## Sus scrofa RTRAF – RNA transcription, translation and transport factor protein [F1SFF4]

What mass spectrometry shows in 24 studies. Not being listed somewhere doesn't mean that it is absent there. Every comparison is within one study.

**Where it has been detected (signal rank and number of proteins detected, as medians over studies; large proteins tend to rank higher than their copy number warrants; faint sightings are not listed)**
- pancreatic ductal organoids	#600 of 8300 (1 study)
- endometrium	#740 of 5100 (1 study)
- pancreas	#850 of 6500 (2 studies, 770 to 930)
- longissimus dorsi muscle	#820 of 5100 (1 study)
- liver	#920 of 5600 (1 study)
- cecum	#800 of 3500 (1 study)
- cerebral cortex	#950 of 4600 (1 study)
- proximal colon	#870 of 3500 (1 study)
- fermented sausage (Sus scrofa with Lactococcus lactis)	#660 of 1900 (1 study)
- airway leukocytes	#790 of 2400 (1 study)
- jejunum (Sus scrofa domesticus with Porcine epidemic diarrhea virus)	#580 of 1300 (1 study)
- lung lower lobe	#1000 of 3200 (1 study)
- jejunum	#1100 of 3500 (1 study)
- skeletal muscle	#1000 of 3000 (1 study)
- jejunum	#670 of 1300 (1 study)
- distal colon	#1100 of 3200 (1 study)
- lung upper lobe	#1000 of 2900 (1 study)
- lung	#1300 of 4600 (1 study)
- breast	#910 of 2200 (1 study)
- caudate nucleus	#1400 of 5100 (1 study)
- heart left ventricle	#1200 of 3500 (1 study)
- vocal fold	#810 of 1600 (1 study)
- IPEC-J2 cells	#940 of 2000 (1 study)
- lung	#1400 of 4200 (2 studies, 910 to 1800)
- anterior pituitary cells	#1800 of 6400 (1 study)
- duodenum	#1300 of 3500 (1 study)
- granulosa cells	#1300 of 3100 (1 study)
- IPEC-J2 cells (Sus scrofa with Salmonella enterica)	#1100 of 2100 (1 study)
- ileum	#1600 of 3300 (1 study)
- heart	#1400 of 2400 (1 study)
- pituitary gland	#2600 of 6400 (1 study)
- kidney	#2000 of 3300 (1 study)
- stomach pylorus	#2000 of 3000 (1 study)